Anopheles gambiae AGAP012281 – Eukaryotic translation initiation factor 3 subunit M

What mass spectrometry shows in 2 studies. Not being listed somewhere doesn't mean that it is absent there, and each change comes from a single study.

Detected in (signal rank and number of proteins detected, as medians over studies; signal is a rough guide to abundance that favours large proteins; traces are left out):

* Ag55 cells (Anopheles gambiae with Autographa californica multiple nucleopolyhedrovirus) | #440 of 1300 (1 study)
* salivary gland | #870 of 2600 (1 study)
* salivary gland (Anopheles gambiae with Plasmodium berghei) | #1000 of 3000 (1 study)